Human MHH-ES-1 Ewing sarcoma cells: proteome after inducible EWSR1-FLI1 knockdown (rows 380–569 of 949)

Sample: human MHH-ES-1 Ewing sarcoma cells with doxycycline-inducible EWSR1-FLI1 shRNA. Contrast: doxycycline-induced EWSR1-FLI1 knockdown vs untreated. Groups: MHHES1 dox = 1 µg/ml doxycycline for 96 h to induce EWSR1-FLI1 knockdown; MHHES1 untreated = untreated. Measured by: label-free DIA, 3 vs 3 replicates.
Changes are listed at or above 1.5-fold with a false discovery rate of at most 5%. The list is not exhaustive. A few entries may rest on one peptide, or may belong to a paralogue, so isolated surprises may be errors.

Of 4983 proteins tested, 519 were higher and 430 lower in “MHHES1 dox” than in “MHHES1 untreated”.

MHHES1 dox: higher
Gene name,Protein id,Protein name,Fold change
ITGAV,P06756,Integrin alpha-V,2.1×
RBMS1,P29558,"RNA-binding motif, single-stranded-interacting protein 1",2.1×
SNX18,Q96RF0,Sorting nexin-18,2.1×
CD276,Q5ZPR3,CD276 antigen,2.1×
PLIN3,O60664,Perilipin-3,2.1×
B4GAT1,O43505,"Beta-1,4-glucuronyltransferase 1",2.1×
AGO1,Q9UL18,Protein argonaute-1,2.1×
CPVL,Q9H3G5,Probable serine carboxypeptidase CPVL,2.1×
CYBRD1,Q53TN4,Plasma membrane ascorbate-dependent reductase CYBRD1,2.1×
CES4A,Q5XG92,Carboxylesterase 4A,2.1×
BIN1,O00499,Myc box-dependent-interacting protein 1,2.1×
MICU1,Q9BPX6,"Calcium uptake protein 1, mitochondrial",2.1×
ITM2A,O43736,Integral membrane protein 2A,2.1×
PEX6,Q13608,Peroxisomal ATPase PEX6,2.1×
FKBP7,Q9Y680,Peptidyl-prolyl cis-trans isomerase FKBP7,2.1×
EPS15,P42566,Epidermal growth factor receptor substrate 15,2.1×
MARCKSL1,P49006,MARCKS-related protein,2.1×
YIPF6,Q96EC8,Protein YIPF6,2.1×
LASP1,Q14847,LIM and SH3 domain protein 1,2.1×
ALDH1B1,P30837,"Aldehyde dehydrogenase X, mitochondrial",2.1×
CRMP1,Q14194,Dihydropyrimidinase-related protein 1,2.1×
HMCN1,Q96RW7,Hemicentin-1,2×
HIBADH,P31937,"3-hydroxyisobutyrate dehydrogenase, mitochondrial",2×
MARCHF5,Q9NX47,E3 ubiquitin-protein ligase MARCHF5,2×
CRIP2,P52943,Cysteine-rich protein 2,2×
NIPSNAP1,Q9BPW8,Protein NipSnap homolog 1,2×
CCS,O14618,Copper chaperone for superoxide dismutase,2×
ARRB1,P49407,Beta-arrestin-1,2×
MCU,Q8NE86,"Calcium uniporter protein, mitochondrial",2×
SSBP3,Q9BWW4,Single-stranded DNA-binding protein 3,2×
DECR1,Q16698,"2,4-dienoyl-CoA reductase [(3E)-enoyl-CoA-producing], mitochondrial",2×
RAB22A,Q9UL26,Ras-related protein Rab-22A,2×
ABCB10,Q9NRK6,"ATP-binding cassette sub-family B member 10, mitochondrial",2×
ZFP36L1,Q07352,mRNA decay activator protein ZFP36L1,2×
CAMK2D,Q13557,Calcium/calmodulin-dependent protein kinase type II subunit delta,2×
DLGAP4,Q9Y2H0,Disks large-associated protein 4,2×
MTFR1L,Q9H019,Mitochondrial fission regulator 1-like,2×
CAST,P20810,Calpastatin,2×
TOM1,O60784,Target of Myb1 membrane trafficking protein,2×
PDYN,P01213,Proenkephalin-B,2×
ZFPL1,O95159,Zinc finger protein-like 1,2×
NSUN4,Q96CB9,5-cytosine rRNA methyltransferase NSUN4,2×
PLBD2,Q8NHP8,Putative phospholipase B-like 2,2×
EPHA2,P29317,Ephrin type-A receptor 2,2×
PON2,Q15165,Serum paraoxonase/arylesterase 2,2×
TIMP3,P35625,Metalloproteinase inhibitor 3,2×
BRCA1,P38398,Breast cancer type 1 susceptibility protein,2×
PDLIM5,Q96HC4,PDZ and LIM domain protein 5,2×
MAP4K5,Q9Y4K4,Mitogen-activated protein kinase kinase kinase kinase 5,2×
DNPEP,Q9ULA0,Aspartyl aminopeptidase,2×
RCN1,Q15293,Reticulocalbin-1,1.9×
ACSF3,Q4G176,"Malonate--CoA ligase ACSF3, mitochondrial",1.9×
GNG12,Q9UBI6,Guanine nucleotide-binding protein G(I)/G(S)/G(O) subunit gamma-12,1.9×
NDC80,O14777,Kinetochore protein NDC80 homolog,1.9×
ADAM15,Q13444,Disintegrin and metalloproteinase domain-containing protein 15,1.9×
LMO7,Q8WWI1,LIM domain only protein 7,1.9×
EPS8,Q12929,Epidermal growth factor receptor kinase substrate 8,1.9×
GOLM2,Q6P4E1,Protein GOLM2,1.9×
BCL2L1,Q07817,Bcl-2-like protein 1,1.9×
SDF4,Q9BRK5,45 kDa calcium-binding protein,1.9×
B4GALT1,P15291,"Beta-1,4-galactosyltransferase 1",1.9×
PLEKHA5,Q9HAU0,Pleckstrin homology domain-containing family A member 5,1.9×
AGO2,Q9UKV8,Protein argonaute-2,1.9×
DPP7,Q9UHL4,Dipeptidyl peptidase 2,1.9×
TMED4,Q7Z7H5,Transmembrane emp24 domain-containing protein 4,1.9×
ACSS3,Q9H6R3,"Acyl-CoA synthetase short-chain family member 3, mitochondrial",1.9×
CDC42EP4,Q9H3Q1,Cdc42 effector protein 4,1.9×
BCL2L13,Q9BXK5,Bcl-2-like protein 13,1.9×
EDIL3,O43854,EGF-like repeat and discoidin I-like domain-containing protein 3,1.9×
MARCKS,P29966,Myristoylated alanine-rich C-kinase substrate,1.9×
CTSD,P07339,Cathepsin D,1.9×
IRF2BPL,Q9H1B7,Probable E3 ubiquitin-protein ligase IRF2BPL,1.9×
SPECC1,Q5M775,Cytospin-B,1.9×
BSDC1,Q9NW68,BSD domain-containing protein 1,1.9×
ACP2,P11117,Lysosomal acid phosphatase,1.9×
NAMPT,P43490,Nicotinamide phosphoribosyltransferase,1.9×
ACTN4,O43707,Alpha-actinin-4,1.9×
RAB3A,P20336,Ras-related protein Rab-3A,1.9×
ABHD10,Q9NUJ1,"Palmitoyl-protein thioesterase ABHD10, mitochondrial",1.9×
DDAH2,O95865,Putative hydrolase DDAH2,1.9×
B4GALT5,O43286,"Beta-1,4-galactosyltransferase 5",1.9×
PYGB,P11216,"Glycogen phosphorylase, brain form",1.9×
NXN,Q6DKJ4,Nucleoredoxin,1.9×
MAP3K21,Q5TCX8,Mitogen-activated protein kinase kinase kinase 21,1.9×
MAP2K3,P46734,Dual specificity mitogen-activated protein kinase kinase 3,1.9×
FBXO6,Q9NRD1,F-box only protein 6,1.9×
PAPSS2,O95340,Bifunctional 3'-phosphoadenosine 5'-phosphosulfate synthase 2,1.9×
PDLIM7,Q9NR12,PDZ and LIM domain protein 7,1.9×
SLC20A2,Q08357,Sodium-dependent phosphate transporter 2,1.9×
DSG2,Q14126,Desmoglein-2,1.9×
GMIP,Q9P107,GEM-interacting protein,1.9×
HDHD3,Q9BSH5,Haloacid dehalogenase-like hydrolase domain-containing protein 3,1.9×
ANXA4,P09525,Annexin A4,1.9×
TXNDC12,O95881,Thioredoxin domain-containing protein 12,1.9×
TES,Q9UGI8,Testin,1.8×

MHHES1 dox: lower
Gene,Protein id,Description,Fold change
MAP1B,P46821,Microtubule-associated protein 1B,1.9×
ATL2,Q8NHH9,Atlastin-2,1.9×
NGFR,P08138,Tumor necrosis factor receptor superfamily member 16,1.9×
NDRG3,Q9UGV2,Protein NDRG3,1.9×
PPP1CC,P36873,Serine/threonine-protein phosphatase PP1-gamma catalytic subunit,1.9×
BCR,P11274,Breakpoint cluster region protein,1.9×
DPYSL2,Q16555,Dihydropyrimidinase-related protein 2,1.9×
BUD23,O43709,18S rRNA (guanine-N(7))-methyltransferase,1.9×
LEPROT,O15243,Leptin receptor gene-related protein,1.9×
MRPL39,Q9NYK5,Large ribosomal subunit protein mL39,1.9×
EIF2D,P41214,Eukaryotic translation initiation factor 2D,1.9×
APOOL,Q6UXV4,MICOS complex subunit MIC27,1.9×
TBL3,Q12788,Transducin beta-like protein 3,1.9×
ALOX5,P09917,Polyunsaturated fatty acid 5-lipoxygenase,1.9×
TARBP2,Q15633,RISC-loading complex subunit TARBP2,1.9×
ARHGAP9,Q9BRR9,Rho GTPase-activating protein 9,1.9×
SLC1A5,Q15758,Neutral amino acid transporter B(0),1.9×
KDSR,Q06136,3-ketodihydrosphingosine reductase,1.9×
TAF2,Q6P1X5,Transcription initiation factor TFIID subunit 2,1.9×
VRK1,Q99986,Serine/threonine-protein kinase VRK1,1.8×
GPATCH11,Q8N954,G patch domain-containing protein 11,1.8×
TWF1,Q12792,Twinfilin-1,1.8×
WDHD1,O75717,WD repeat and HMG-box DNA-binding protein 1,1.8×
ICMT,O60725,Protein-S-isoprenylcysteine O-methyltransferase,1.8×
HYOU1,Q9Y4L1,Hypoxia up-regulated protein 1,1.8×
LLGL2,Q6P1M3,LLGL scribble cell polarity complex component 2,1.8×
POLA1,P09884,DNA polymerase alpha catalytic subunit,1.8×
ARHGEF10,O15013,Rho guanine nucleotide exchange factor 10,1.8×
MKI67,P46013,Proliferation marker protein Ki-67,1.8×
PLCH1,Q4KWH8,"1-phosphatidylinositol 4,5-bisphosphate phosphodiesterase eta-1",1.8×
NHLRC2,Q8NBF2,NHL repeat-containing protein 2,1.8×
NCAPG,Q9BPX3,Condensin complex subunit 3,1.8×
EXOC1,Q9NV70,Exocyst complex component 1,1.8×
CSDE1,O75534,Cold shock domain-containing protein E1,1.8×
TIMM17A,Q99595,Mitochondrial import inner membrane translocase subunit Tim17-A,1.8×
KIFBP,Q96EK5,KIF-binding protein,1.8×
STRN,O43815,Striatin,1.8×
GGA2,Q9UJY4,ADP-ribosylation factor-binding protein GGA2,1.8×
EP300,Q09472,Histone acetyltransferase p300,1.8×
HNMT,P50135,Histamine N-methyltransferase,1.8×
H1-5,P16401,Histone H1.5,1.8×
PRC1,O43663,Protein regulator of cytokinesis 1,1.8×
COX7A2,P14406,"Cytochrome c oxidase subunit 7A2, mitochondrial",1.8×
SMC3,Q9UQE7,Structural maintenance of chromosomes protein 3,1.8×
IFRD2,Q12894,Interferon-related developmental regulator 2,1.8×
STMN1,P16949,Stathmin,1.8×
CCND1,P24385,G1/S-specific cyclin-D1,1.8×
TMX2,Q9Y320,Thioredoxin-related transmembrane protein 2,1.8×
MORF4L2,Q15014,Mortality factor 4-like protein 2,1.8×
ELOVL5,Q9NYP7,Very long chain fatty acid elongase 5,1.8×
MT-ATP8,P03928,ATP synthase F(0) complex subunit 8,1.8×
RSBN1L,Q6PCB5,Lysine-specific demethylase RSBN1L,1.8×
LYAR,Q9NX58,Cell growth-regulating nucleolar protein,1.8×
UBE2O,Q9C0C9,(E3-independent) E2 ubiquitin-conjugating enzyme,1.8×
COX6C,P09669,Cytochrome c oxidase subunit 6C,1.8×
HK2,P52789,Hexokinase-2,1.8×
KDM1A,O60341,Lysine-specific histone demethylase 1A,1.8×
METAP2,P50579,Methionine aminopeptidase 2,1.8×
GFPT1,Q06210,Glutamine--fructose-6-phosphate aminotransferase [isomerizing] 1,1.8×
VARS1,P26640,Valine--tRNA ligase,1.8×
USP10,Q14694,Ubiquitin carboxyl-terminal hydrolase 10,1.8×
DOCK10,Q96BY6,Dedicator of cytokinesis protein 10,1.8×
TBR1,Q16650,T-box brain protein 1,1.8×
TXLNG,Q9NUQ3,Gamma-taxilin,1.8×
SH3GL1,Q99961,Endophilin-A2,1.8×
RNASEH2A,O75792,Ribonuclease H2 subunit A,1.8×
DEK,P35659,Protein DEK,1.8×
MT-CO2,P00403,Cytochrome c oxidase subunit 2,1.8×
VPS35,Q96QK1,Vacuolar protein sorting-associated protein 35,1.8×
ABHD14B,Q96IU4,Putative protein-lysine deacylase ABHD14B,1.8×
ZFYVE16,Q7Z3T8,Zinc finger FYVE domain-containing protein 16,1.8×
HSPH1,Q92598,Heat shock protein 105 kDa,1.8×
DCAF8,Q5TAQ9,DDB1- and CUL4-associated factor 8,1.8×
PINX1,Q96BK5,PIN2/TERF1-interacting telomerase inhibitor 1,1.8×
ANKRA2,Q9H9E1,Ankyrin repeat family A protein 2,1.8×
RPS21,P63220,Small ribosomal subunit protein eS21,1.7×
H3C15,Q71DI3,Histone H3.2,1.7×
NDC1,Q9BTX1,Nucleoporin NDC1,1.7×
EPB41,P11171,Protein 4.1,1.7×
MAPT,P10636,Microtubule-associated protein tau,1.7×
BCL7B,Q9BQE9,B-cell CLL/lymphoma 7 protein family member B,1.7×
DDX19A,Q9NUU7,ATP-dependent RNA helicase DDX19A,1.7×
ROMO1,P60602,Reactive oxygen species modulator 1,1.7×
BOLA2,Q9H3K6,BolA-like protein 2,1.7×
NCAM2,O15394,Neural cell adhesion molecule 2,1.7×
USP11,P51784,Ubiquitin carboxyl-terminal hydrolase 11,1.7×
SETD1A,O15047,Histone-lysine N-methyltransferase SETD1A,1.7×
FAM167B,Q9BTA0,Protein FAM167B,1.7×
DLGAP5,Q15398,Disks large-associated protein 5,1.7×
MSH6,P52701,DNA mismatch repair protein Msh6,1.7×
TIMELESS,Q9UNS1,Protein timeless homolog,1.7×
TUBB1,Q9H4B7,Tubulin beta-1 chain,1.7×
SP1,P08047,Transcription factor Sp1,1.7×
ABCF2,Q9UG63,ATP-binding cassette sub-family F member 2,1.7×
USP33,Q8TEY7,Ubiquitin carboxyl-terminal hydrolase 33,1.7×